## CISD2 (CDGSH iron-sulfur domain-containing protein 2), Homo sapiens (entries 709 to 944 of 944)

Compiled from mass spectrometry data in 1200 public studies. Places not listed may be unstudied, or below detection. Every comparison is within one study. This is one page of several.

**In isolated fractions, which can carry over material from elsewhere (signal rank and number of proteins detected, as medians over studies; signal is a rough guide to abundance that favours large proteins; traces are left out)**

- A549 cells, early endosomes (Homo sapiens with Influenza A virus) | rank 580 of 7400 (1 study)
- ARPE-19 cells, late endosomes | rank 340 of 2400 (1 study)
- NCI-H358 cells in decellularized lung scaffold, extracellular matrix extract (Homo sapiens with Rattus norvegicus) | rank 390 of 3000 (1 study)
- HEK293T cells, SEC61b-positive ER membrane vesicles | rank 300 of 1700 (1 study)
- SH-SY5Y cells, plasma membrane | rank 520 of 4600 (1 study)
- lung, extracellular vesicles | rank 350 of 1800 (1 study)
- NBL-S cells, plasma membrane | rank 570 of 4800 (1 study)
- A549 cells, late endosomes (Homo sapiens with Influenza A virus) | rank 700 of 7200 (1 study)
- HCT116 cells, membranes | rank 410 of 2400 (1 study)
- HEK293T cells, microsomes | rank 680 of 6400 (1 study)
- NGP cells, plasma membrane | rank 630 of 5500 (1 study)
- Kelly cells, plasma membrane | rank 500 of 3400 (1 study)
- liver, microsomes | rank 560 of 3800 (1 study)
- K562 cells, mitochondria soluble fraction | rank 420 of 2200 (1 study)
- substantia nigra, neuromelanin granules | rank 380 of 1800 (1 study)
- retina, RIPA buffer extract | rank 630 of 4600 (1 study)
- SH-SY5Y cells, extracellular neuromelanin-like granules | rank 410 of 1900 (1 study)
- glioblastoma cells, mitochondria-associated membranes | rank 880 of 7500 (1 study)
- induced pluripotent stem cells, mitochondria-enriched membranes | rank 610 of 3300 (1 study)
- MRC-5 cells, membranes | rank 580 of 2800 (1 study)
- brain microvessels, microvessels | rank 440 of 1600 (1 study)
- kidney tubulointerstitium, cellular fraction | rank 500 of 2000 (1 study)
- HEK293 cells, exported nanoparticle-condensate complexes | rank 570 of 2500 (1 study)
- metastatic melanoma tissue, extracellular vesicles | rank 900 of 6000 (1 study)
- U2OS cells, mitochondrial membranes | rank 710 of 3600 (1 study)
- MOLM-13 cells, mitochondria | rank 540 of 2100 (1 study)
- U2OS cells, mitochondria-enriched membranes | rank 770 of 3900 (1 study)
- NCCIT cells, membranes | rank 760 of 3400 (1 study)
- myoblasts, membranes | rank 730 of 3000 (1 study)
- hippocampus, RIPA buffer extract | rank 860 of 4200 (1 study)
- ARPE-19 cells, early endosomes | rank 680 of 2600 (1 study)
- fetal cortex cerebroids, insoluble extracellular matrix fraction | rank 680 of 2500 (1 study)
- kidney organoids, cellular fraction | rank 890 of 4100 (1 study)
- MDA-MB-231 cells, membranes | rank 930 of 4300 (1 study)
- HEK293F cells, cytoplasm | rank 1100 of 5700 (1 study)
- iPSC-derived cardiac fibroblast matrix, decellularized extracellular matrix | rank 1100 of 5700 (1 study)
- MDA-MB-231 cells, nucleus | rank 990 of 4600 (1 study)
- LAPC-4 cells, extracellular vesicles | rank 1100 of 5600 (1 study)
- rhabdomyosarcoma cells, membranes | rank 1000 of 4500 (1 study)
- Caco-2 cells, membranes | rank 780 of 2600 (1 study)
- retinal pigment epithelium, mitochondria-enriched fraction | rank 980 of 4100 (1 study)
- 16HBE14o- cells, microvesicles (Homo sapiens with Mycobacteroides abscessus) | rank 1000 of 4500 (1 study)
- IMR-90 cells, soluble fraction | rank 1300 of 7100 (1 study)
- KBM-7 cells, chromatin | rank 880 of 3200 (1 study)
- U2OS cells, nucleus | rank 860 of 3100 (1 study)
- HCT116 cells, nucleus | rank 1100 of 4700 (1 study)
- HEK293 cells, soluble fraction | rank 1000 of 4300 (1 study)
- foreskin fibroblasts, cytoplasm | rank 1300 of 5900 (1 study)
- IMR-90 cells, insoluble fraction | rank 1600 of 7300 (1 study)
- spinal cord, synaptoneurosomes | rank 1400 of 5500 (1 study)
- cerebral cortex, microvessels | rank 1600 of 6100 (1 study)
- cerebral cortex, synaptoneurosomes | rank 1600 of 5400 (1 study)
- K562 cells, NP-40-soluble fraction | rank 1600 of 5400 (1 study)
- engineered vascular tissue, soluble extract | rank 2200 of 8100 (1 study)

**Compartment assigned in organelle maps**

- endoplasmic reticulum | Flp-In 293 cells, MRC-5 cells, fibroblasts, U2OS cells, HEK293 cells, THP-1 cells, iNeurons, CFBE41o- cells, A549 cells

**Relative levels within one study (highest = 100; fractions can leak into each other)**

- hCMEC/D3 cells crude membranes 100, hCMEC/D3 cells plasma membrane 78, HBMEC/ciB cells crude membranes 48, HBMEC/ciB cells plasma membrane 36
- hepatocytes 100, Kupffer cells 80, hepatic stellate cells 14, liver sinusoidal endothelial cells 11
- SET-2 cells 100, HL-60 cells 86, HEL92.1.7 cells 81, THP-1 cells 60, down to OCI-AML3 cells 24
- SK-MEL-3 cells 100, SK-MEL-1 cells 74, RPMI-7951 cells 68, SH-4 cells 60, down to A375 cells 31
- TT cells 100, SU.86.86 cells 66, COR-L24 cells 49, KYSE-270 cells 32
- fractions of trophectoderm stem cells: nanovesicles 100, whole 46, extracellular vesicles 22
- PLC/PRF/5 cells 100, HepG2 cells 74, PH5CH hepatocytes 60, HuH-1 cells 53, down to Hep3B cells 31
- K562 cells 100, MCF7 cells 69, LPS141 cells 65, SK-MEL-2 cells 64, down to Jurkat cells 34
- PANC-1 cells 100, HPAC cells 94, MIA PaCa-2 cells 75, Panc 10.05 cells 72, down to SW1990 cells 27
- PLC/PRF/5 cells 100, HepG2 cells 74, PH5CH cells 59, HuH-1 cells 53, down to Hep3B cells 31
- GIN28 cells 100, GIN8 cells 78, astrocytes 71, GIN31 cells 37
- A2780 cells 100, JHOC-5 cells 95, CaOV3 cells 92, OVSAHO cells 80, down to IGROV1 cells 41
- fractions of neural stem cells: nucleus 100, whole 76, cytosol 48
- MCF10A cells 100, BT-549 cells 54, MDA-MB-231 cells 49
- fractions of HEK293T cells: REEP5-positive ER membrane vesicles 100, microsomes 7, whole 3
- fractions of HEK293T cells: SEC61b-positive ER membrane vesicles 100, microsomes 20, whole 10
- fractions of MDA-MB-231 cells: motile vesicles 100, blebbisomes 54, large extracellular vesicles 46, small extracellular vesicles 3

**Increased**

- human A1847 ovarian cancer cells | dBET6-resistant vs parental | 1.8× (n=4)
- human A1847 ovarian cancer cells | thalidomide-degrader-resistant vs parental | 1.8× (n=4)
- human ASC/TERT1 adipose-derived mesenchymal stem cells carrying an empty vector | osteogenic induction for 14 days vs growth medium (day 0), mock control cells | 2.9× (n=3)
- primary human brain astrocytes cultured from healthy cortical tissue | HIV-1 and SARS-CoV-2 co-infection vs mock | 1.5× (n=3)
- chromatin fraction of human BLaER1 cells | 24 h after induction vs uninduced, both DMSO vehicle | 1.7× (n=3)
- human bone marrow-derived mesenchymal stromal cells expanded in culture | adipogenic differentiation (14 days) vs undifferentiated | 1.9× (n=5)
- surgically resected breast tissue from patients with triple-negative breast cancer | triple-negative breast tumor vs matched adjacent non-tumor tissue | 1.8× (n=9)
- 10-week cortical organoids differentiated from human induced pluripotent stem cells vs human induced pluripotent stem cells (UCLiOO017-A-1 line) | cortical organoids (BrainPhys medium) vs undifferentiated iPSCs | 2× (n=3)
- cultured human cells (FamC set) | Torin plus ATR inhibitor vs Torin alone | 1.5× (n=4)
- cultured human cells (FamB set) | Torin plus ATR inhibitor vs Torin alone | 1.4× (n=4)
- normal human dermal fibroblasts cultured in vitro | conversion into adipocyte-like cells vs non-converted fibroblasts | 2.1× (n=6)
- human gingival fibroblasts cultured in vitro | HSV-1 infection 48 h vs 0 h | 1.5× (n=3)
- human gingival fibroblasts cultured in vitro | HSV-1 infection 72 h vs 0 h | 1.6× (n=3)
- human HAP1 cells | IFNα2a vs untreated, in USP18 knockout | 1.6× (n=3)
- human HEK293 wild-type cells | hypoxia (1% O2, 1 week) vs normoxia (21% O2) | 1.6× (n=3)
- human HEK293T cells | chronic heat stress 39 °C for 1 day vs 37 °C, wild type | 1.9× (n=3)
- human HEK293T cells | chronic heat stress 39 °C for 4 days vs 37 °C, wild type | 1.6× (n=3)
- human HEK293T cells | chronic heat stress 39 °C for 1 day vs 37 °C, Hsp90α knockout | 1.5× (n=3)
- human HEK293T cells | chronic heat stress 39 °C for 4 days vs 37 °C, Hsp90α knockout | 1.6× (n=3)
- human HEK293T cells | MG132 vs DMSO in cysteine-free medium | 1.7× (n=4)
- human HEK293T cells | MLN4924 vs DMSO in cysteine-free medium | 1.8× (n=4)
- human induced pluripotent stem cells undergoing hepatogenic differentiation | day 12 of HC3X differentiation vs day 0 undifferentiated | 1.6× (n=4)
- human induced pluripotent stem cells undergoing hepatogenic differentiation | day 20 of HC3X differentiation vs day 0 undifferentiated | 1.9× (n=4)
- human HFF-1 foreskin fibroblasts | HCMV infection (48 h) vs mock, in wild-type cells | 2× (n=4)
- human HFF-1 foreskin fibroblasts | HCMV infection (72 h) vs mock, in wild-type cells | 2.3× (n=4)
- human HFF-1 foreskin fibroblasts | HCMV infection (48 h) vs mock, in ZAP knockout cells | 1.8× (n=4)
- human HFF-1 foreskin fibroblasts | HCMV infection (72 h) vs mock, in ZAP knockout cells | 2.3× (n=4)
- human HMC3 microglial cells | narciclasine (24 h) vs DMSO | 1.7× (n=3)
- human Huh7.5 hepatoma cells transduced with lentivirus | Zika virus infection vs mock, in empty-vector control cells | 3.5× (n=4)
- human Huh7.5 hepatoma cells transduced with lentivirus | dengue virus 2 infection vs mock, in empty-vector control cells | 3.8× (n=5)
- human IMR-32 neuroblastoma cells stably transduced with shRNA lentivirus | PHLDA1 silencing vs control shRNA | 2× (n=5)
- day-12 induced neurons derived from human H9 embryonic stem cells | FAM134A/B/C triple knockout vs wild type | 1.5× (n=3)
- day-12 induced neurons derived from human H9 embryonic stem cells | FAM134A/B/C and TEX264 quadruple knockout vs wild type | 1.4× (n=3)
- day-12 induced neurons derived from human H9 embryonic stem cells | FAM134A/B/C, TEX264 and CCPG1 quintuple knockout vs wild type | 1.6× (n=3)
- day-12 induced neurons derived from human H9 embryonic stem cells | ATG12 knockout vs wild type | 1.4× (n=3)
- human iPSC-derived cells carrying doxycycline-inducible NGN2, cultured feeder-free | day 14 of neuronal induction vs undifferentiated iPSCs | 1.7× (n=3)
- human induced pluripotent stem cells 201B7 vs human dermal fibroblasts HDF1388 in culture | iPSC 201B7 vs parental dermal fibroblasts | 1.8× (n=3)
- infrarenal abdominal aorta tissue from human adults | aneurysm tissue without thrombus vs control aorta | 3.1× (n=5)
- laser-microdissected inner epidermis (excluding stratum corneum) of human skin biopsies | lesional psoriasis skin vs healthy control skin | 1.6× (n=8)
- human KOLF2.1J iPSCs differentiated into neurons in culture | day 10 of neuronal differentiation vs undifferentiated iPSCs | 1.6× (n=5)
- human KOLF2.1J iPSCs differentiated into neurons in culture | day 14 of neuronal differentiation vs undifferentiated iPSCs | 1.7× (n=5)
- human KOLF2.1J iPSCs differentiated into neurons in culture | day 21 of neuronal differentiation vs undifferentiated iPSCs | 1.9× (n=5)
- human KOLF2.1J iPSCs differentiated into neurons in culture | day 28 of neuronal differentiation vs undifferentiated iPSCs | 2× (n=5)
- human Ff-I01 iPSCs differentiated into hepatocyte-like cells in 2D culture | day 4 of differentiation vs day 0 iPSCs | 2.2× (n=2)
- human Ff-I01 iPSCs differentiated into hepatocyte-like cells in 2D culture | day 7 of differentiation vs day 0 iPSCs | 2.9× (n=3)
- human Ff-I01 iPSCs differentiated into hepatocyte-like cells in 2D culture | day 9 of differentiation vs day 0 iPSCs | 3× (n=3)
- human Ff-I01 iPSCs differentiated into hepatocyte-like cells in 2D culture | day 11 of differentiation vs day 0 iPSCs | 3× (n=3); this study has 3 more such comparisons
- human JeKo-1 mantle cell lymphoma cells with CRISPR activation | CTL019 CAR-T cells (3 days) vs no CAR-T cells, non-targeting control | 2.1× (n=3)
- human K562 chronic myeloid leukemia cells and their imatinib-resistant derivative ImR | imatinib-resistant ImR vs parental K562, both drug-free | 3.1× (n=4)
- immortalized human KM155C25 skeletal muscle satellite cells | differentiation day 1 (24 h) vs proliferating myoblasts (day -1) | 1.3× (n=3)
- monocyte-derived myeloid cells from healthy human blood donors vs monocytes from healthy human blood donors | M1 macrophages vs monocytes | 2.6× (n=3)
- human MO3.13 oligodendroglial cell line | PMA vs untreated | 1.6× (n=3)
- CD14+ monocytes purified from human peripheral blood and cultured 4 h in RPMI with 5% FCS | LPS (100 ng/ml, 4 h) vs unstimulated | 1.7× (n=5)
- monocyte-derived myeloid cells from healthy human blood donors | CAF-induced MDSC vs immature dendritic cells | 1.6× (n=3)
- human OMM2.5 uveal melanoma cells expressing Cas9 with a doxycycline-inducible CDS2 sgRNA | doxycycline-induced CDS2 knockout vs DMSO vehicle | 1.4× (n=3)
- human PaTu-8902 pancreatic cancer cells | 500 nM brequinar (7 days) vs DMSO | 1.8× (n=3)
- human PaTu-8902 pancreatic cancer cells | 5 uM brequinar (7 days) vs DMSO | 2.2× (n=3)
- in vitro differentiated human SGBS adipocytes | 10 µM TBBPA vs DMSO (4 days) | 1.7× (n=4)
- in vitro differentiated human SGBS adipocytes | rosiglitazone vs DMSO (8 days) | 2× (n=3)
- in vitro differentiated human SGBS adipocytes | 10 µM TBBPA vs DMSO (8 days) | 2.9× (n=4)
- in vitro differentiated human SGBS adipocytes | 10 µM TBBPS vs DMSO (8 days) | 1.8× (n=4); this study has 2 more such comparisons
- human SH-SY5Y neuroblastoma cells | retinoic acid in 10% FBS for 6 days vs undifferentiated | 3.7× (n=3)
- human SH-SY5Y neuroblastoma cells | retinoic acid then retinoic acid plus TPA in 10% FBS for 6 days vs undifferentiated | 2.8× (n=3)
- human SH-SY5Y neuroblastoma cells | retinoic acid in 3% FBS for 6 days vs undifferentiated | 2.7× (n=3)
- human SH-SY5Y neuroblastoma cells | differentiation for 10 days vs undifferentiated, wild type | 1.8× (n=3)
- human naive pluripotent stem cells differentiated in 2D culture toward trophectoderm | 2% DMSO vs N2B27 medium without DMSO | 1.8×
- human U1 promonocytic cells latently infected with HIV-1 | DON plus prostratin vs untreated | 1.4× (n=3)
- human U937 promonocytic cells | DON vs untreated | 1.6× (n=3)
- human U937 promonocytic cells | DON plus prostratin vs untreated | 1.6× (n=3)
- human WPMY-1 prostate stromal cells | miR-141 overexpression vs scrambled control | quantified only in miR-141 overexpression (n=3)

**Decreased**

- human BT-549 breast cancer cells vs human MCF-10A breast epithelial cells | BT-549 triple-negative breast cancer cells vs non-tumorigenic MCF-10A cells | 1.8× (n=9)
- cultured human cells (FamC set) | Torin vs DMSO | 1.5× (n=4)
- microdissected parenchymal regions of pancreas from pancreatic ductal adenocarcinoma patients | neoplastic parenchyma vs histologically healthy acinar parenchyma | 1.6× (n=9)
- human HCC827 lung adenocarcinoma cells | gefitinib-resistant HCC827/GR vs parental HCC827 | 1.6× (n=3)
- immature hepatocytes (day 16 of differentiation) derived from human embryonic stem cells | HNF4A DNA-binding domain deletion vs wild type, at day 16 | 1.9× (n=4)
- human HT-1080 fibrosarcoma cells | miR-940 overexpression vs control pre-miR transfection | 1.5× (n=4)
- human HT-1080 cells | PSTK knockout vs wild type | 1.6× (n=5)
- human induced pluripotent stem cells differentiated into keratinocytes in culture | passage 0 vs day 17 of differentiation | 1.5× (n=5)
- human JeKo-1 mantle cell lymphoma cells with CRISPR activation | RNF19B activation vs non-targeting control, both after CTL019 CAR-T cells | 1.8× (n=3)
- kidney organoids differentiated from human induced pluripotent stem cells | day 34 vs day 22 of differentiation | 1.5× (n=3)
- human MDA-MB-231 triple-negative breast cancer cells | TR-57 (150 nM, 48 h) vs DMSO vehicle | 1.7× (n=11)
- human MDA-MB-231 breast cancer cells vs human MCF-10A breast epithelial cells | MDA-MB-231 triple-negative breast cancer cells vs non-tumorigenic MCF-10A cells | 2× (n=9)
- human MDA-MB-231 triple-negative breast cancer cells | radioresistant vs parental (radiosensitive) | 1.6× (n=3)
- formalin-fixed paraffin-embedded pancreas tissue from people | acinar cell carcinoma vs normal | 1.9× (n=9)
- formalin-fixed paraffin-embedded pancreas tissue from people | pancreatic ductal adenocarcinoma vs normal | 1.9× (n=9)
- human PC3 prostate cancer cells vs human RWPE-1 benign prostate epithelial cells | PC3 prostate cancer cells vs benign RWPE-1 cells, both in MEM | 2.1× (n=3)
- human SH-SY5Y neuroblastoma cells | heterozygous USP7 knockout vs wild type, differentiated | 1.8× (n=3)
- human SH-SY5Y neuroblastoma cells | FT671 vs DMSO, undifferentiated | 2.5× (n=3)
- human SUM159 breast cancer cells | MZ1-resistant vs parental | 1.7× (n=4)
- human SW620 colorectal adenocarcinoma cells vs human SW480 colorectal adenocarcinoma cells | SW620 vs SW480 cells | 1.4× (n=3)
- urothelial bladder cancer tissue from patients | stage T2-T3 grade 3 vs stage Ta grade 1 tumours | 5.2× (n=6)

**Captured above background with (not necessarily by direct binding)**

- streptavidin pull-downs from human 16HBE bronchial epithelial cells | CAR-BirA BioID vs control construct | quantified only in CAR-BirA (n=4)
- streptavidin pull-downs of biotinylated proteins from CD9-knockout human A549 lung epithelial cells | CD9-TurboID vs cytosolic TurboID, 30 min biotin | 7.9× (n=3)
- streptavidin pull-downs of biotinylated proteins from CD9-knockout human A549 lung epithelial cells | CD9-TurboID vs cytosolic TurboID, 60 min biotin | 14× (n=3)
- streptavidin pull-downs of biotinylated proteins from CD9-knockout human A549 lung epithelial cells | CD9-TurboID vs cytosolic TurboID, 240 min biotin | 22× (n=3)
- pull-downs with NeutrAvidin beads from lysates of human bone marrow stromal cells | sHA1 pull-down vs biotin alone | quantified only in sHA1 (n=5)
- pull-downs with NeutrAvidin beads from lysates of human bone marrow stromal cells | 6psHA pull-down vs biotin alone | quantified only in 6psHA (n=5)
- pull-downs with NeutrAvidin beads from lysates of human bone marrow stromal cells | ppsHA pull-down vs biotin alone | quantified only in ppsHA (n=5)
- pull-downs with NeutrAvidin beads from lysates of human bone marrow stromal cells | heparin pull-down vs biotin alone | quantified only in heparin (n=5)
- streptavidin pull-downs of biotinylated proteins from human cells expressing TurboID constructs | TurboID-KCNK3 pull-down vs YFP or empty-vector control | quantified only in TurboID-KCNK3 (n=4)
- GFP pull-downs from human cultured epithelial cells | TXNDC15-GFP pull-down vs control IP | 150× (n=2)
- immunoprecipitates from human HCT116 colon carcinoma cells | anti-p62 immunoprecipitation vs IgG control, trisomy 13 cells with bafilomycin A1 | quantified only in 13/3 p62 BafA1 (n=4)
- anti-AGT immunoprecipitates from human HEK293 cells | AGT-Mi-expressing cells vs untransfected cells, anti-AGT pull-down | 3× (n=3)
- streptavidin pull-downs of biotinylated proteins from human HEK293 cells | TurboID-CFTR WT pull-down vs non-transfected cells | quantified only in TurboID-CFTR WT (n=4)
- StrepTactin pull-downs from doxycycline-induced human HEK 293 cells overexpressing a Strep-HA-tagged bait | SLC4A4 pull-down vs GFP alone | 26× (n=2)
- anti-GFP BiCAP pull-downs from human HEK293T cells co-expressing V1 and V2 constructs | FAM134B BiCAP pull-down vs control vector pull-down | 4.1× (n=3)
- anti-GFP BiCAP pull-downs from human HEK293T cells co-expressing V1 and V2 constructs | FAM134B BiCAP pull-down vs control vector pull-down, both with Torin 1 | 3.8× (n=3)
- pull-downs of SFB-tagged proteins from human HEK293T cells | SFB-FAM134B pull-down vs SFB-empty pull-down, both with non-targeting siRNA | 11× (n=3)
- anti-FLAG pull-downs from human HEK293T cells co-expressing PLD3 and FICD | PLD3-FLAG pull-down vs untagged PLD3 control | 22× (n=3)
- human HEK293T cells expressing EMC3-mScarlet epitope-tag constructs | ER-tag anti-HA IP vs control-tag IP | 27× (n=3)
- anti-GFP pull-downs from human HEK293T cells transfected with GFP constructs | BBS6-GFP pull-down vs GFP alone | 2.1× (n=4)
- streptavidin pull-downs of biotinylated proteins from human HMC-1.2 mast cell leukemia cells expressing IRE1α-TurboID vs streptavidin pull-downs of biotinylated proteins from human HMC-1.2 mast cell leukemia cells expressing V5-TurboID | IRE1α-TurboID vs V5-TurboID control, both with DMSO | quantified only in IRE1a DMSO (n=3)
- streptavidin pull-downs of biotinylated proteins from human HMC-1.2 mast cell leukemia cells expressing IRE1α-TurboID vs streptavidin pull-downs of biotinylated proteins from human HMC-1.2 mast cell leukemia cells expressing V5-TurboID | IRE1α-TurboID vs V5-TurboID control, both with tunicamycin | quantified only in IRE1a TM (n=3)
- streptavidin pull-downs of biotinylated proteins from human HMC-1.2 mast cell leukemia cells expressing IRE1β-TurboID vs streptavidin pull-downs of biotinylated proteins from human HMC-1.2 mast cell leukemia cells expressing V5-TurboID | IRE1β-TurboID vs V5-TurboID control, both with DMSO | quantified only in IRE1b DMSO (n=3)
- streptavidin pull-downs of biotinylated proteins from human HMC-1.2 mast cell leukemia cells expressing IRE1β-TurboID vs streptavidin pull-downs of biotinylated proteins from human HMC-1.2 mast cell leukemia cells expressing V5-TurboID | IRE1β-TurboID vs V5-TurboID control, both with tunicamycin | quantified only in IRE1b TM (n=3)
- BioID streptavidin pull-downs from human melanoma cells | MCAM-BirA*-HA pull-down vs Lyn11-BirA*-HA pull-down | 6.2× (n=3)
- streptavidin pull-downs of biotinylated proteins from human MRC-5/hTERT lung fibroblasts expressing TurboID fusions | IFNAR1-TurboID vs Lyn11-GFP-TurboID, no IFN-α2 | quantified only in IFNAR1 0 min (n=2)
- streptavidin pull-downs of biotinylated proteins from human MRC-5/hTERT lung fibroblasts expressing TurboID fusions | IFNAR1-TurboID vs Lyn11-GFP-TurboID, both with IFN-α2 for 20 min | quantified only in IFNAR1 20 min (n=3)
- streptavidin pull-downs of biotinylated proteins from human MRC-5/hTERT lung fibroblasts expressing TurboID fusions | IFNAR1-TurboID vs Lyn11-GFP-TurboID, both with IFN-α2 for 60 min | quantified only in IFNAR1 60 min (n=3)
- streptavidin pull-downs from human NB4 promyelocytic leukemia cells differentiated with ATRA for 7 days | BirA-KINDLIN3 vs wild type, both with biotin | quantified only in BirA-KINDLIN3 + biotin (n=3)
- streptavidin pull-downs of newly synthesized extracellular matrix proteins from human NCI-H358 lung carcinoma cells grown in decellularized rat lung scaffolds | Ac4GalNAz-labelled pull-down vs vehicle (DMSO) pull-down | 2.7× (n=3)
- streptavidin pull-downs from human cells with doxycycline-induced NRAS Q61R expression after 14 days of senescence induction | 673A-Ald probe pull-down vs DMSO no-probe control | 6.4× (n=4)
- KMT2A-rearranged B-cell precursor acute lymphoblastic leukemia patient-derived xenograft cells isolated from spleens of NSG mice | surface biotinylation pull-down vs non-biotinylated control | quantified only in Biotinylated (n=11)
- streptavidin pull-downs from human RCC4 clear cell renal carcinoma cells expressing TurboID fusions | HILPDA-TurboID pull-down vs NES-TurboID pull-down | quantified only in HILPDA bait (n=2)
- streptavidin pull-downs of biotinylated proteins from human RKO cells expressing TurboID-TRIM52 vs streptavidin pull-downs of biotinylated proteins from human RKO cells expressing TurboID-EGFP | TurboID-TRIM52 pull-down vs TurboID-EGFP pull-down, both untreated | 12× (n=3)
- streptavidin pull-downs of biotinylated proteins from human RKO cells expressing TurboID-TRIM52 vs streptavidin pull-downs of biotinylated proteins from human RKO cells expressing TurboID-EGFP | TurboID-TRIM52 pull-down vs TurboID-EGFP pull-down, both with epoxomicin | quantified only in TRIM52 epoxomicin (n=3)
- biotin-azide Neutravidin pull-downs of photo-crosslinked probe-labelled proteins from human SJSA-1 cells | OB-b3 probe (1 µM) vs null probe (20 µM) | quantified only in OB-b3 probe (n=4)
- BioID proximity-labelled proteins from human T-REx HEK293 cells | Env BioID vs negative control | 13× (n=4)
- BioID proximity-labelled proteins from human T-REx HEK293 cells | NS2A BioID vs negative control | 16× (n=3)
- BioID proximity-labelled proteins from human T-REx HEK293 cells | NS2B BioID vs negative control | 15× (n=4)
- BioID proximity-labelled proteins from human T-REx HEK293 cells | NS4A BioID vs negative control | 25× (n=4)
- BioID proximity-labelled proteins from human T-REx HEK293 cells | NS4B BioID vs negative control | 20× (n=4)

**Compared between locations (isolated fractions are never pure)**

- extracellular vesicles isolated by density gradient from postmortem brain tissue of individuals with Alzheimer's disease | density fraction 4 (endo-lysosomal-enriched EVs) vs fraction 1 (plasma membrane-enriched EVs) | 3.1× higher (n=8)
- extracellular vesicles isolated by density gradient from postmortem brain tissue of individuals with Alzheimer's disease | density fraction 7 (mitochondria-enriched EVs) vs fraction 4 (endo-lysosomal-enriched EVs) | 2.3× higher (n=8)
- extracellular vesicles isolated by density gradient from postmortem brain tissue of individuals with Alzheimer's disease | density fraction 8 vs fraction 1 | 3.2× higher (n=5)
- archival FFPE triple-negative breast cancer tissue, laser-microdissected cellular neighborhoods | immune-enriched vs tumor-enriched cellular neighborhood | 3.2× higher (n=4)
- Homo sapiens CD4+ T cells | membrane/organelle fraction vs cytosol, resting cells | 4.2× higher (n=3)
- cortical brain tissue of healthy adult humans | isolated cerebral vessels vs bulk cortical tissue | 2.4× higher (n=4)
- Homo sapiens | fibroblasts vs iPSCs | 1.4× lower (n=3)
- Homo sapiens | foreskin fibroblasts vs H9 embryonic stem cells | 1.5× lower (n=3)
- Homo sapiens | foreskin fibroblasts vs HS980 embryonic stem cells | 1.3× lower (n=3)
- Homo sapiens foreskin fibroblasts | nuclear vs cytoplasmic fraction, mock-infected | 4.1× lower (n=3)
- Homo sapiens plasma membrane | HBMEC/ciB vs hCMEC/D3 plasma membrane | 2.2× lower (n=3)
- Homo sapiens | HCT116 vs HCT15 cells, both with BSA vehicle | 1.6× lower (n=6)
- Homo sapiens HEK293F cells | nuclear fraction vs cytoplasmic fraction | 1.9× lower (n=4)
- human HEK293T cells expressing cleavable epitope-tagged REEP5 | microsomes vs cell lysate | 2.7× higher (n=3)
- human HEK293T cells expressing cleavable epitope-tagged SEC61b | microsomes vs cell lysate | 1.6× higher (n=3)
- Homo sapiens | hepatic stellate cells vs hepatocytes | 6.7× lower (n=3)
- Homo sapiens | Huh-7 Lunet hepatoma cells vs HEK293 cells | 1.9× lower (n=4)
- Homo sapiens | HUVECs vs iPSCs | 1.5× lower (n=3)
- Homo sapiens | KURAMOCHI vs OVSAHO cells | 1.8× lower (n=6)
- Homo sapiens | KURAMOCHI vs CAOV3 cells | 2.1× lower (n=6)
- sorted cells of the IDH1-mutant astrocytoma-derived line LGG275 after growth factor withdrawal | CD44-negative GLAST-negative oligodendrocyte-like cells vs CD44-positive GLAST-positive astrocyte-like cells | 1.6× higher (n=3)
- Homo sapiens | liver sinusoidal endothelial cells vs hepatocytes | 9.4× lower (n=3)
- extracellular vesicles from human MDA-MB-231 breast cancer cells | MoVes vs small EVs | 34× higher (n=3)
- human neural stem cells | nucleus vs cytosol | 2× higher (n=4)
- Homo sapiens | stroma vs tumor epithelium | 2.7× lower (n=15)
- Homo sapiens | PC3 vs 22RV1 cells, both vehicle controls in full medium | 3.8× lower (n=2)
- Homo sapiens | regulatory T cells vs conventional CD4+ T cells | 1.7× higher (n=3)
- Homo sapiens | RKO cells vs iPSCs | 1.3× higher (n=3)
- Homo sapiens | skull vs vertebra | 1.7× lower (n=15)
- Homo sapiens trophectoderm stem cells | extruded nanovesicles vs whole cell lysate | 1.8× higher (n=5)
- Homo sapiens trophectoderm stem cells | extracellular vesicles vs whole cell lysate | 2× lower (n=6)

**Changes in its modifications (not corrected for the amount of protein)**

- T106 phosphorylation (Q8N5K1): human DLD-1 cells | 10% serum (10 min) vs untreated | 4.4× lower (n=4)